tuf, Elongation factor Tu, Francisella tularensis

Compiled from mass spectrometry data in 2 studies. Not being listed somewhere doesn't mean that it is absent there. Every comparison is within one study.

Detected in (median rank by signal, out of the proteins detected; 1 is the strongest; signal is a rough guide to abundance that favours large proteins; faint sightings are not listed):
  cultured cells; rank 1 of 1300 (1 study)

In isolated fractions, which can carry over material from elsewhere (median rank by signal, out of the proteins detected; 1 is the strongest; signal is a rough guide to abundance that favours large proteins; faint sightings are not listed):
  cultured cells, membranes; rank 11 of 1100 (1 study)

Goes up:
  membrane-enriched fraction of Francisella tularensis subsp. novicida U112 cultures; lpxL null mutant vs wild type, both at 37 °C: 3.9x (n=3)

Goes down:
  membrane-enriched fraction of Francisella tularensis subsp. novicida U112 cultures; lpxD1 null mutant vs wild type, both at 18 °C: 1.8x (n=3)
  membrane-enriched fraction of Francisella tularensis subsp. novicida U112 cultures; lpxD1 null mutant vs wild type, both at 21 °C: 1.7x (n=3)
  membrane-enriched fraction of Francisella tularensis subsp. novicida U112 cultures; lpxD1 null mutant vs wild type, both at 25 °C: 2.3x (n=3)